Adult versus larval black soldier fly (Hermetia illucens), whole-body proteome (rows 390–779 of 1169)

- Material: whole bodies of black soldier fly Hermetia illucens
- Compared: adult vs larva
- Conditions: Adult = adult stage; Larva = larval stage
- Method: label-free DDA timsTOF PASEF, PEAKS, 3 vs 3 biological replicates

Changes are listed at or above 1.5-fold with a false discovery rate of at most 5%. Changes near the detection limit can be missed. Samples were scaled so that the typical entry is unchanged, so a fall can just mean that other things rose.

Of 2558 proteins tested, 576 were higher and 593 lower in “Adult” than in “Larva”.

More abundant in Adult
- F-actin-capping protein subunit beta (XP_037926563.1); 4.7-fold
- SAM50-like protein CG7639 (XP_037925784.1); 4.7-fold
- NADH dehydrogenase [ubiquinone] 1 beta subcomplex subunit 10 (XP_037919848.1); 4.6-fold
- tripeptidyl-peptidase 2 (XP_037924946.1); 4.5-fold
- oligopeptidase A (XP_037922088.1); 4.5-fold
- alpha-actinin sarcomeric isoform X2 (XP_037918291.1); 4.5-fold
- uncharacterized protein LOC119649364 (XP_037907406.1); 4.5-fold
- 28S ribosomal protein S7 mitochondrial (XP_037902939.1); 4.4-fold
- sorbitol dehydrogenase-like (XP_037922949.1); 4.4-fold
- cytochrome c1 heme protein mitochondrial (XP_037906038.1); 4.4-fold
- protein lin-7 homolog C (XP_037907948.1); 4.4-fold
- cytochrome b-c1 complex subunit 9 (XP_037917298.1); 4.4-fold
- stress-induced-phosphoprotein 1 (XP_037916681.1); 4.3-fold
- C-factor (XP_037921523.1); 4.3-fold
- NADH dehydrogenase [ubiquinone] 1 alpha subcomplex subunit 13 (XP_037915750.1); 4.3-fold
- elongation factor Tu (XP_037924574.1); 4.2-fold
- mitochondrial-processing peptidase subunit beta (XP_037910903.1); 4.2-fold
- NADH-ubiquinone oxidoreductase 49 kDa subunit (XP_037923667.1); 4.2-fold
- myotrophin (XP_037925836.1); 4.2-fold
- insulin-degrading enzyme isoform X2 (XP_037904358.1); 4.1-fold
- 3-oxoacyl-[acyl-carrier-protein] synthase mitochondrial (XP_037924308.1); 4.1-fold
- NADH-quinone oxidoreductase subunit B 2 (XP_037921095.1); 4.1-fold
- peroxiredoxin-2 isoform X2 (XP_037912369.1); 4.1-fold
- carnitine O-palmitoyltransferase 1 liver isoform isoform X2 (XP_037909421.1); 4.1-fold
- FAD-dependent oxidoreductase domain-containing protein 1 (XP_037911227.1); 4.1-fold
- guanine nucleotide-binding protein subunit beta-1 (XP_037925305.1); 4.1-fold
- beta-1 3-glucan-binding protein-like (XP_037916848.1); 4.1-fold
- NADH dehydrogenase [ubiquinone] 1 alpha subcomplex subunit 8 (XP_037921103.1); 4-fold
- succinate dehydrogenase [ubiquinone] iron-sulfur subunit mitochondrial (XP_037926448.1); 4-fold
- enoyl-CoA delta isomerase 1 mitochondrial (XP_037913466.1); 3.9-fold
- NADH-ubiquinone oxidoreductase 75 kDa subunit mitochondrial (XP_037919718.1); 3.8-fold
- reticulon-1-A isoform X5 (XP_037914747.1); 3.7-fold
- succinate dehydrogenase [ubiquinone] flavoprotein subunit mitochondrial (XP_037917856.1); 3.7-fold
- ATP synthase subunit e mitochondrial (XP_037916391.1); 3.7-fold
- pyruvate dehydrogenase E1 component subunit beta mitochondrial (XP_037912208.1); 3.6-fold
- glycogen debranching enzyme isoform X2 (XP_037912696.1); 3.6-fold
- annexin B10-like (XP_037912781.1); 3.6-fold
- probable galactose-1-phosphate uridylyltransferase (XP_037910956.1); 3.6-fold
- ATP synthase subunit d mitochondrial (XP_037925781.1); 3.6-fold
- stomatin-like protein 2 mitochondrial (XP_037916633.1); 3.6-fold
- transferrin (XP_037919193.1); 3.6-fold
- proteasome subunit beta type-1 isoform X2 (XP_037906800.1); 3.5-fold
- 28S ribosomal protein S9 mitochondrial (XP_037922532.1); 3.5-fold
- plasminogen activator inhibitor 1 RNA-binding protein-like (XP_037925321.1); 3.5-fold
- ADP-ribosylation factor-like protein 8 (XP_037923456.1); 3.5-fold
- trifunctional enzyme subunit beta mitochondrial (XP_037917165.1); 3.5-fold
- mucin-17 isoform X2 (XP_037920785.1); 3.5-fold
- dihydrolipoyllysine-residue succinyltransferase component of 2-oxoglutarate dehydrogenase complex mitochondrial (XP_037922392.1); 3.4-fold
- 'rRNA 2''-O-methyltransferase fibrillarin (XP_037906982.1); 3.4-fold
- mitochondrial import inner membrane translocase subunit Tim9 (XP_037918889.1); 3.3-fold
- aldo-keto reductase family 1 member B1-like (XP_037907675.1); 3.3-fold
- mitochondrial proton/calcium exchanger protein (XP_037914611.1); 3.3-fold
- serine protease snake-like (XP_037923590.1); 3.3-fold
- 60S ribosomal protein L31 (XP_037915636.1); 3.3-fold
- ATP synthase membrane subunit DAPIT mitochondrial (XP_037902830.1); 3.3-fold
- S-phase kinase-associated protein 1-like (XP_037921087.1); 3.2-fold
- uncharacterized protein LOC119660821 (XP_037925609.1); 3.1-fold
- 60S ribosomal protein L35a (XP_037924729.1); 3.1-fold
- protein MEMO1 (XP_037909465.1); 3.1-fold
- casein kinase I-like (XP_037921164.1); 3.1-fold
- UDP-glucose 4-epimerase (XP_037916157.1); 3.1-fold
- malate dehydrogenase mitochondrial (XP_037924916.1); 3-fold
- succinate--CoA ligase (XP_037907554.1); 3-fold
- 26S proteasome regulatory subunit 8 (XP_037921041.1); 3-fold
- ras-related protein Rab6 isoform X2 (XP_037916435.1); 3-fold
- AFG3-like protein 2 (XP_037904926.1); 2.9-fold
- uncharacterized protein LOC119646638 (XP_037903079.1); 2.9-fold
- heat shock protein 75 kDa mitochondrial (XP_037917050.1); 2.9-fold
- maternal protein exuperantia (XP_037922151.1); 2.9-fold
- GMP synthase [glutamine-hydrolyzing] (XP_037907502.1); 2.9-fold
- glutamate dehydrogenase mitochondrial isoform X1 (XP_037918804.1); 2.8-fold
- failed axon connections isoform X2 (XP_037904668.1); 2.8-fold
- mitochondrial import inner membrane translocase subunit Tim8 (XP_037918064.1); 2.8-fold
- actin-interacting protein 1 isoform X2 (XP_037909173.1); 2.8-fold
- elongation factor Ts mitochondrial (XP_037912659.1); 2.8-fold
- ras GTPase-activating protein-binding protein 2 (XP_037921904.1); 2.8-fold
- succinate--CoA ligase (XP_037913750.1); 2.8-fold
- myosin regulatory light chain 2 (XP_037910557.1); 2.7-fold
- E3 ubiquitin-protein ligase HUWE1 (XP_037925491.1); 2.7-fold
- cytochrome b-c1 complex subunit 6 mitochondrial (XP_037922174.1); 2.7-fold
- ubiquitin carboxyl-terminal hydrolase 5 (XP_037917255.1); 2.7-fold
- delta-1-pyrroline-5-carboxylate synthase (XP_037905134.1); 2.7-fold
- NADH dehydrogenase [ubiquinone] 1 beta subcomplex subunit 9-like (XP_037912964.1); 2.6-fold
- GTP-binding nuclear protein Ran (XP_037903961.1); 2.6-fold
- very long-chain specific acyl-CoA dehydrogenase mitochondrial (XP_037910511.1); 2.5-fold
- NADH dehydrogenase [ubiquinone] 1 alpha subcomplex subunit 9 mitochondrial (XP_037907410.1); 2.4-fold
- DCN1-like protein (XP_037909041.1); 2.3-fold
- cytochrome b-c1 complex subunit 10-like (XP_037916505.1); 2.3-fold
- 26S proteasome regulatory subunit 7 (XP_037914953.1); 2.3-fold
- glutathione S-transferase 1-like (XP_037903247.1); 2.3-fold
- serine/threonine-protein kinase OSR1 (XP_037913015.1); 2.3-fold
- prolyl endopeptidase (XP_037911131.1); 2.3-fold
- leucine-rich PPR motif-containing protein mitochondrial (XP_037911481.1); 2.3-fold
- NPC intracellular cholesterol transporter 2 homolog a (XP_037915799.1); 2.3-fold
- ras-related protein rab7 (XP_037919633.1); 2.2-fold
- CDGSH iron-sulfur domain-containing protein 2 homolog (XP_037912450.1); 2.2-fold
- 28S ribosomal protein S22 mitochondrial (XP_037902846.1); 2.2-fold
- MICOS complex subunit MIC13 homolog QIL1 (XP_037908830.1); 2.2-fold
- probable phosphorylase b kinase regulatory subunit beta isoform X4 (XP_037909899.1); 2.2-fold
- 26S proteasome non-ATPase regulatory subunit 1 (XP_037910486.1); 2.2-fold

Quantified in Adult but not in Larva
- translocon-associated protein subunit gamma (XP_037913467.1); 3/3 replicates
- maltase A3-like (XP_037916193.1); 3/3 replicates
- FACT complex subunit spt16 isoform X2 (XP_037906024.1); 3/3 replicates
- sorbitol dehydrogenase-like isoform X1 (XP_037922946.1); 3/3 replicates
- transmembrane 9 superfamily member 2 (XP_037910340.1); 3/3 replicates
- endocuticle structural glycoprotein ABD-4 (XP_037903434.1); 3/3 replicates
- otefin-like isoform X2 (XP_037926447.1); 3/3 replicates
- beta-1 3-glucan-binding protein-like (XP_037923759.1); 3/3 replicates
- glycerophosphocholine phosphodiesterase GPCPD1 isoform X1 (XP_037906612.1); 3/3 replicates
- hydroxymethylglutaryl-CoA lyase mitochondrial (XP_037912965.1); 3/3 replicates
- protein CTLA-2-alpha-like (XP_037923331.1); 3/3 replicates
- phosphatidate cytidylyltransferase photoreceptor-specific (XP_037905776.1); 3/3 replicates
- uncharacterized protein LOC119661631 isoform X2 (XP_037926979.1); 3/3 replicates
- 28S ribosomal protein S2 mitochondrial (XP_037922889.1); 3/3 replicates
- glycine N-methyltransferase-like (XP_037923339.1); 3/3 replicates
- glutamine synthetase 2 cytoplasmic isoform X2 (XP_037912586.1); 3/3 replicates
- phosrestin-2-like (XP_037922398.1); 3/3 replicates
- farnesol dehydrogenase-like (XP_037913843.1); 3/3 replicates
- striatin-3 (XP_037926714.1); 3/3 replicates
- mitochondrial import inner membrane translocase subunit Tim21 (XP_037902589.1); 3/3 replicates
- cytosol aminopeptidase-like (XP_037915820.1); 3/3 replicates
- sodium/potassium-transporting ATPase subunit beta-2 (XP_037909470.1); 3/3 replicates
- LIM zinc-binding domain-containing Nebulette isoform X2 (XP_037905406.1); 3/3 replicates
- uncharacterized protein LOC119646664 isoform X2 (XP_037903121.1); 3/3 replicates
- esterase B1-like (XP_037926268.1); 3/3 replicates
- uncharacterized protein YMR317W-like (XP_037924288.1); 3/3 replicates
- matrix metalloproteinase-2 isoform X3 (XP_037902451.1); 3/3 replicates
- synapsin (XP_037925253.1); 3/3 replicates
- uncharacterized protein LOC119661725 (XP_037927118.1); 3/3 replicates
- 'probable pseudouridine-5''-phosphatase isoform X2 (XP_037922907.1); 3/3 replicates
- neprilysin-4-like (XP_037912679.1); 3/3 replicates
- probable NADH dehydrogenase [ubiquinone] 1 alpha subcomplex subunit 12 (XP_037922508.1); 3/3 replicates
- muscle M-line assembly protein unc-89 isoform X2 (XP_037915998.1); 3/3 replicates
- uncharacterized protein LOC119648526 (XP_037906222.1); 3/3 replicates
- uncharacterized protein LOC119648342 (XP_037905966.1); 3/3 replicates
- probable cytochrome P450 6a13 (XP_037906375.1); 3/3 replicates
- arrestin domain-containing protein 3-like (XP_037924530.1); 3/3 replicates
- transmembrane protein 177 (XP_037920543.1); 3/3 replicates
- melanotransferrin (XP_037905524.1); 3/3 replicates
- uncharacterized protein LOC119649474 (XP_037907561.1); 3/3 replicates
- protein jagunal (XP_037925021.1); 3/3 replicates
- apolipoprotein D-like isoform X1 (XP_037915965.1); 3/3 replicates
- nose resistant to fluoxetine protein 6-like (XP_037919888.1); 3/3 replicates
- enteropeptidase-like (XP_037913250.1); 3/3 replicates
- serine protease inhibitor 42Dd-like (XP_037906519.1); 3/3 replicates
- ATP-binding cassette sub-family B member 7 mitochondrial isoform X2 (XP_037906065.1); 3/3 replicates
- uncharacterized protein LOC119654785 (XP_037916257.1); 3/3 replicates
- myogenesis-regulating glycosidase-like (XP_037924938.1); 3/3 replicates
- NADH dehydrogenase [ubiquinone] 1 beta subcomplex subunit 11 mitochondrial (XP_037915237.1); 3/3 replicates
- protein NDUFAF4 homolog (XP_037912824.1); 3/3 replicates
- protein LSM14 homolog A isoform X4 (XP_037904983.1); 3/3 replicates
- tyrosine-protein phosphatase non-receptor type 23 (XP_037920739.1); 3/3 replicates
- putative ATPase N2B (XP_037927068.1); 3/3 replicates
- uncharacterized protein LOC119661760 (XP_037927158.1); 3/3 replicates
- 39S ribosomal protein L51 mitochondrial (XP_037923273.1); 3/3 replicates
- trithorax group protein osa (XP_037912473.1); 3/3 replicates
- iron-sulfur cluster assembly scaffold protein IscU (XP_037922684.1); 3/3 replicates
- TP53-binding protein 1-like (XP_037914213.1); 3/3 replicates
- NAD(P)H-hydrate epimerase (XP_037913308.1); 3/3 replicates
- SET domain-containing protein SmydA-8 (XP_037906614.1); 3/3 replicates
- alpha-tocopherol transfer protein (XP_037913530.1); 3/3 replicates
- pupal cuticle protein Edg-78E (XP_037921171.1); 3/3 replicates
- hepatocyte growth factor-regulated tyrosine kinase substrate isoform X1 (XP_037918780.1); 3/3 replicates
- uncharacterized protein LOC119661088 (XP_037926208.1); 3/3 replicates
- protein eyes shut (XP_037921949.1); 3/3 replicates
- chaoptin isoform X4 (XP_037921991.1); 3/3 replicates
- tubulin alpha-8 chain-like (XP_037925012.1); 3/3 replicates
- TOM1-like protein 2 isoform X2 (XP_037904353.1); 3/3 replicates
- circumsporozoite protein (XP_037921193.1); 3/3 replicates
- farnesol dehydrogenase (XP_037913438.1); 3/3 replicates
- epimerase family protein SDR39U1 (XP_037920221.1); 3/3 replicates
- guanine nucleotide-binding protein subunit beta-2 (XP_037906592.1); 3/3 replicates
- probable cytochrome P450 4d14 (XP_037918766.1); 3/3 replicates
- protein peste-like (XP_037903816.1); 3/3 replicates
- N-sulphoglucosamine sulphohydrolase (XP_037920138.1); 3/3 replicates
- extended synaptotagmin-2 isoform X2 (XP_037922300.1); 3/3 replicates
- uncharacterized protein LOC119646165 (XP_037902469.1); 3/3 replicates
- phosphatidylinositol-binding clathrin assembly protein LAP isoform X15 (XP_037925051.1); 3/3 replicates
- cytochrome P450 4d2-like (XP_037915754.1); 3/3 replicates
- hillarin isoform X2 (XP_037924949.1); 3/3 replicates
- steroid receptor RNA activator 1 (XP_037921189.1); 3/3 replicates
- TBC1 domain family member 1 isoform X3 (XP_037924239.1); 3/3 replicates
- armadillo segment polarity protein isoform X2 (XP_037921099.1); 3/3 replicates
- programmed cell death protein 5 (XP_037904588.1); 3/3 replicates
- E3 ubiquitin-protein ligase RNF13 (XP_037921971.1); 3/3 replicates
- ankyrin-3 (XP_037905498.1); 3/3 replicates
- phosrestin-2-like (XP_037903279.1); 3/3 replicates
- lysophospholipase-like protein 1 (XP_037915743.1); 3/3 replicates
- bolA-like protein 2 (XP_037915897.1); 3/3 replicates
- fatty acyl-CoA reductase 1-like (XP_037926974.1); 3/3 replicates
- bacchus (XP_037911940.1); 3/3 replicates
- zinc finger protein 512B-like (XP_037918816.1); 3/3 replicates
- mitochondrial pyruvate carrier 2-like isoform X1 (XP_037923383.1); 3/3 replicates
- rutC family protein UK114 isoform X2 (XP_037908356.1); 3/3 replicates
- vitellogenin-1-like (XP_037919712.1); 3/3 replicates
- cytochrome P450 6a2-like (XP_037926739.1); 3/3 replicates
- galectin-9-like (XP_037916256.1); 3/3 replicates
- cytochrome c oxidase subunit 7A1 mitochondrial-like (XP_037912098.1); 3/3 replicates
- uncharacterized protein LOC119659601 isoform X2 (XP_037923698.1); 3/3 replicates
- uncharacterized protein LOC119646227 (XP_037902543.1); 3/3 replicates

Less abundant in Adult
- endochitinase (XP_037912400.1); 4.5-fold
- troponin T skeletal muscle isoform X3 (XP_037918743.1); 4.4-fold
- 5-formyltetrahydrofolate cyclo-ligase-like (XP_037923263.1); 4.4-fold
- ribose-5-phosphate isomerase (XP_037917753.1); 4.4-fold
- 6-phosphogluconate dehydrogenase decarboxylating (XP_037903425.1); 4.3-fold
- bifunctional coenzyme A synthase (XP_037905802.1); 4.3-fold
- peroxisomal acyl-coenzyme A oxidase 3 (XP_037913440.1); 4.2-fold
- serine protease inhibitor 27A (XP_037908041.1); 4.2-fold
- probable cytochrome P450 9f2 isoform X1 (XP_037910853.1); 4.2-fold
- sorbitol dehydrogenase-like (XP_037923605.1); 4.2-fold
- lipase member H-A-like isoform X2 (XP_037903887.1); 4.2-fold
- leukotriene A-4 hydrolase (XP_037915905.1); 4.1-fold
- spermidine synthase-like (XP_037925127.1); 4.1-fold
- V-type proton ATPase subunit D 1 (XP_037917052.1); 4-fold
- protein 5NUC-like isoform X5 (XP_037914470.1); 4-fold
- pancreatic triacylglycerol lipase-like (XP_037903891.1); 4-fold
- retinal dehydrogenase 2-like (XP_037924098.1); 3.9-fold
- cytochrome b5 (XP_037914985.1); 3.8-fold
- cystathionine beta-synthase-like protein (XP_037919181.1); 3.8-fold
- L-lactate dehydrogenase (XP_037906720.1); 3.7-fold
- probable cytochrome P450 28d1 (XP_037923312.1); 3.7-fold
- leukocyte elastase inhibitor-like (XP_037922535.1); 3.7-fold
- short-chain dehydrogenase/reductase family 16C member 6 (XP_037920467.1); 3.7-fold
- uncharacterized protein LOC119656143 (XP_037918403.1); 3.5-fold
- eukaryotic translation elongation factor 1 epsilon-1 (XP_037923228.1); 3.5-fold
- gram-negative bacteria-binding protein 1-like (XP_037905888.1); 3.5-fold
- NADP-dependent malic enzyme isoform X1 (XP_037910923.1); 3.5-fold
- V-type proton ATPase subunit C isoform X5 (XP_037925244.1); 3.5-fold
- maltase 2-like (XP_037917845.1); 3.4-fold
- serine protease inhibitor 88Ea-like isoform X2 (XP_037923407.1); 3.4-fold
- ester hydrolase C11orf54 homolog (XP_037927151.1); 3.4-fold
- very long-chain-fatty-acid--CoA ligase bubblegum-like (XP_037911335.1); 3.3-fold
- general odorant-binding protein 99a-like (XP_037918321.1); 3.3-fold
- 32 kDa beta-galactoside-binding lectin (XP_037923076.1); 3.3-fold
- protein PBDC1 (XP_037906537.1); 3.3-fold
- retinol dehydrogenase 13-like (XP_037910371.1); 3.2-fold
- 60S ribosomal protein L35 (XP_037918878.1); 3.2-fold
- PDZ and LIM domain protein Zasp isoform X5 (XP_037910747.1); 3.2-fold
- ADP-ribosylation factor 1 (XP_037908939.1); 3.2-fold
- protein unzipped (XP_037915387.1); 3.2-fold
- cuticle protein 16.8 (XP_037923995.1); 3.1-fold
- aldehyde dehydrogenase mitochondrial (XP_037914605.1); 3.1-fold
- 5-oxoprolinase (XP_037915297.1); 3.1-fold
- alcohol dehydrogenase class-3-like partial (XP_037921223.1); 3.1-fold
- protein ERGIC-53 (XP_037905456.1); 3.1-fold
- aldo-keto reductase family 1 member B1-like (XP_037912777.1); 3-fold
- dnaJ homolog subfamily C member 3 (XP_037922963.1); 3-fold
- 60S ribosomal protein L18a (XP_037915582.1); 2.9-fold
- Golgi apparatus protein 1 isoform X2 (XP_037904288.1); 2.9-fold
- signal recognition particle receptor subunit beta (XP_037908246.1); 2.9-fold
- phenoloxidase 2 (XP_037902495.1); 2.8-fold
- eIF-2-alpha kinase activator GCN1 isoform X2 (XP_037922598.1); 2.8-fold
- signal recognition particle receptor subunit alpha homolog (XP_037916501.1); 2.8-fold
- importin-9 isoform X2 (XP_037923577.1); 2.7-fold
- proteasome activator complex subunit 4B-like isoform X2 (XP_037921951.1); 2.7-fold
- heat shock protein 27-like (XP_037909044.1); 2.6-fold
- inositol monophosphatase 2-like (XP_037904299.1); 2.6-fold
- coactosin-like protein (XP_037919828.1); 2.6-fold
- dnaJ protein homolog 1 (XP_037909809.1); 2.6-fold
- prostaglandin reductase 1-like (XP_037902878.1); 2.6-fold
- mesencephalic astrocyte-derived neurotrophic factor homolog (XP_037924552.1); 2.5-fold
- U-scoloptoxin(19)-Sm1a (XP_037902788.1); 2.5-fold
- protein FAM151B isoform X3 (XP_037926457.1); 2.5-fold
- uncharacterized protein LOC119659035 (XP_037922858.1); 2.4-fold
- probable arginine--tRNA ligase cytoplasmic (XP_037914969.1); 2.4-fold
- glutathione S-transferase theta-3-like (XP_037921129.1); 2.4-fold
- 60S ribosomal protein L38 (XP_037902892.1); 2.4-fold
- neurochondrin homolog (XP_037912717.1); 2.4-fold
- protein transport protein Sec61 subunit alpha (XP_037910285.1); 2.4-fold
- dolichyl-diphosphooligosaccharide--protein glycosyltransferase subunit STT3B (XP_037909643.1); 2.4-fold
- uncharacterized protein LOC119661201 isoform X2 (XP_037926350.1); 2.4-fold
- eukaryotic translation initiation factor 6 (XP_037923952.1); 2.3-fold
- 40S ribosomal protein S20 (XP_037916306.1); 2.3-fold
- nucleoplasmin-like protein (XP_037909440.1); 2.3-fold
- 60S ribosomal protein L6 (XP_037924161.1); 2.3-fold
- putative aminopeptidase W07G4.4 (XP_037914095.1); 2.2-fold
- 40S ribosomal protein S15Aa (XP_037921225.1); 2.2-fold
- UDP-glycosyltransferase UGT5-like (XP_037924366.1); 2.2-fold
- V-type proton ATPase subunit d 1 (XP_037920635.1); 2.2-fold
- eukaryotic translation initiation factor 3 subunit A (XP_037913588.1); 2.1-fold
- glutactin-like (XP_037905494.1); 2.1-fold
- larval cuticle protein A3A-like (XP_037907728.1); 2.1-fold
- phosphotriesterase-related protein-like (XP_037911199.1); 2-fold
- tryptophan--tRNA ligase cytoplasmic (XP_037920556.1); 2-fold
- eukaryotic translation initiation factor 2 subunit 3 (XP_037925203.1); 2-fold
- boophilin-G2-like (XP_037902573.1); 2-fold
- dolichyl-phosphate beta-glucosyltransferase (XP_037903397.1); 1.8-fold
- general odorant-binding protein 99a-like (XP_037916359.1); 1.8-fold
- integral membrane protein 2A (XP_037913685.1); 1.7-fold
- ribosome-binding protein 1 isoform X3 (XP_037925169.1); 1.7-fold
- AMP deaminase 2 isoform X5 (XP_037919825.1); 1.6-fold

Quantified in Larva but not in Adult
- protein D2-like (XP_037908411.1); 3/3 replicates
- beta-1 3-glucan-binding protein-like (XP_037917342.1); 3/3 replicates
- peptidoglycan-recognition protein LB-like isoform X3 (XP_037922209.1); 3/3 replicates
- trypsin delta-like (XP_037916198.1); 3/3 replicates
- glutathione S-transferase 1-like (XP_037906500.1); 3/3 replicates
- chymotrypsin BI-like isoform X2 (XP_037906786.1); 3/3 replicates
- brachyurin-like (XP_037905680.1); 3/3 replicates
- calphotin-like (XP_037904738.1); 3/3 replicates
- ceramide-1-phosphate transfer protein (XP_037902759.1); 3/3 replicates
- membrane-bound alkaline phosphatase (XP_037920491.1); 3/3 replicates
- uncharacterized protein LOC119659707 (XP_037923888.1); 3/3 replicates
- protein diaphanous (XP_037917910.1); 3/3 replicates
- retinoid-inducible serine carboxypeptidase-like isoform X2 (XP_037907252.1); 3/3 replicates
- farnesol dehydrogenase-like (XP_037923645.1); 3/3 replicates
- larval cuticle protein A3A-like (XP_037912993.1); 3/3 replicates
- endocuticle structural glycoprotein SgAbd-5-like (XP_037924953.1); 3/3 replicates
- uncharacterized protein LOC119653024 (XP_037913395.1); 3/3 replicates
- uncharacterized protein LOC119651244 (XP_037910651.1); 3/3 replicates
- probable cytochrome P450 6a14 (XP_037903263.1); 3/3 replicates
- troponin T skeletal muscle isoform X1 (XP_037918741.1); 3/3 replicates
- uncharacterized protein LOC119654669 (XP_037916092.1); 3/3 replicates
- alcohol dehydrogenase-like (XP_037908409.1); 3/3 replicates
- slit homolog 1 protein (XP_037916670.1); 3/3 replicates
- lysozyme-like (XP_037915174.1); 3/3 replicates
- protein 5NUC-like (XP_037917382.1); 3/3 replicates
- pupal cuticle protein-like (XP_037920307.1); 3/3 replicates
- glucose dehydrogenase (XP_037917079.1); 3/3 replicates
- chondroitin proteoglycan-2-like isoform X2 (XP_037904974.1); 3/3 replicates
- surface protein-like (XP_037917751.1); 3/3 replicates
- endocuticle structural glycoprotein SgAbd-1-like (XP_037921293.1); 3/3 replicates
- peptidoglycan-recognition protein LB-like (XP_037923272.1); 3/3 replicates
- DNA ligase 1 isoform X2 (XP_037916529.1); 3/3 replicates
- cytochrome P450 9e2-like (XP_037917679.1); 3/3 replicates
- probable cytochrome P450 12a5 mitochondrial isoform X1 (XP_037911460.1); 3/3 replicates
- endocuticle structural glycoprotein SgAbd-8-like (XP_037922239.1); 3/3 replicates
- cytochrome P450 6a8-like (XP_037913005.1); 3/3 replicates
- ankyrin-3 isoform X3 (XP_037926145.1); 3/3 replicates
- seminal metalloprotease 1-like (XP_037915944.1); 3/3 replicates
- maltase A3-like isoform X3 (XP_037914197.1); 3/3 replicates
- trypsin delta-like (XP_037917674.1); 3/3 replicates
- protein G12-like (XP_037910418.1); 3/3 replicates
- inositol oxygenase (XP_037917341.1); 3/3 replicates
- myogenesis-regulating glycosidase-like (XP_037923872.1); 3/3 replicates
- myrosinase 1-like (XP_037920673.1); 3/3 replicates
- thymus-specific serine protease-like (XP_037922753.1); 3/3 replicates
- antigen 5 like allergen Cul n 1-like (XP_037909232.1); 3/3 replicates
- uncharacterized protein LOC119650272 (XP_037908824.1); 3/3 replicates
- zinc carboxypeptidase-like (XP_037910399.1); 3/3 replicates
- multiple inositol polyphosphate phosphatase 1-like (XP_037908110.1); 3/3 replicates
- peptide transporter family 1-like (XP_037920156.1); 3/3 replicates
- uncharacterized protein LOC119651047 (XP_037910300.1); 3/3 replicates
- uncharacterized protein LOC119647035 (XP_037903708.1); 3/3 replicates
- uncharacterized protein LOC119653069 (XP_037913476.1); 3/3 replicates
- uncharacterized protein LOC119652135 (XP_037912003.1); 3/3 replicates
- zinc carboxypeptidase A 1-like (XP_037912361.1); 3/3 replicates
- probable chitinase 10 (XP_037904975.1); 3/3 replicates
- cytochrome P450 4d1-like (XP_037916790.1); 3/3 replicates
- uncharacterized protein LOC119650099 (XP_037908546.1); 3/3 replicates
- succinyl-CoA:3-ketoacid-coenzyme A transferase mitochondrial-like isoform X2 (XP_037905472.1); 3/3 replicates
- brachyurin-like (XP_037908575.1); 3/3 replicates
- membrane-bound alkaline phosphatase-like (XP_037920672.1); 3/3 replicates
- glyoxylate reductase/hydroxypyruvate reductase-like (XP_037917564.1); 3/3 replicates
- transmembrane protease serine 9-like (XP_037918440.1); 3/3 replicates
- leucine-rich repeat and immunoglobulin-like domain-containing nogo receptor-interacting protein 3 (XP_037922695.1); 3/3 replicates
- transmembrane protease serine 9-like (XP_037924781.1); 3/3 replicates
- fibrillin-3-like (XP_037904525.1); 3/3 replicates
- brachyurin (XP_037905920.1); 3/3 replicates
- uncharacterized protein LOC119652781 isoform X2 (XP_037913022.1); 3/3 replicates
- uncharacterized protein LOC119648416 (XP_037906096.1); 3/3 replicates
- protein psiR-like isoform X3 (XP_037903650.1); 3/3 replicates
- lipase member H-like (XP_037916010.1); 3/3 replicates
- maltase A3-like (XP_037914199.1); 3/3 replicates
- protein croquemort (XP_037912697.1); 3/3 replicates
- carbonic anhydrase 2-like (XP_037903455.1); 3/3 replicates
- trypsin-7-like (XP_037918341.1); 3/3 replicates
- maltase A3-like (XP_037914198.1); 3/3 replicates
- circadian clock-controlled protein daywake-like (XP_037922410.1); 3/3 replicates
- probable 28S rRNA (cytosine-C(5))-methyltransferase (XP_037902918.1); 3/3 replicates
- ATP-dependent translocase ABCB1 isoform X4 (XP_037914755.1); 3/3 replicates
- uncharacterized protein LOC119661761 (XP_037927159.1); 3/3 replicates
- trypsin delta-like (XP_037916200.1); 3/3 replicates
- uncharacterized protein LOC119657489 (XP_037920338.1); 3/3 replicates
- extended synaptotagmin-2 isoform X3 (XP_037922301.1); 3/3 replicates
- glutathione S-transferase 1-like (XP_037906491.1); 3/3 replicates
- cytochrome P450 6a2-like (XP_037903257.1); 3/3 replicates
- beta-1 3-glucan-binding protein-like (XP_037915937.1); 3/3 replicates
- pupal cuticle protein Edg-84A-like (XP_037911286.1); 3/3 replicates
- protein G12-like isoform X3 (XP_037910560.1); 3/3 replicates
- endocuticle structural glycoprotein SgAbd-2-like (XP_037920219.1); 3/3 replicates
- apyrase-like (XP_037916090.1); 3/3 replicates
- antigen 5 like allergen Cul n 1-like (XP_037909233.1); 3/3 replicates
- transmembrane protease serine 9-like (XP_037902988.1); 3/3 replicates
- antigen 5 like allergen Cul n 1-like (XP_037909236.1); 3/3 replicates
- probable fatty acid-binding protein (XP_037925004.1); 3/3 replicates
- ctenidin-3-like (XP_037920106.1); 3/3 replicates
- trypsin delta-like (XP_037914718.1); 3/3 replicates
- retinitis pigmentosa 1-like 1 protein (XP_037915219.1); 3/3 replicates
- uncharacterized protein LOC119656104 (XP_037918346.1); 3/3 replicates
- uncharacterized protein LOC119651241 (XP_037910648.1); 3/3 replicates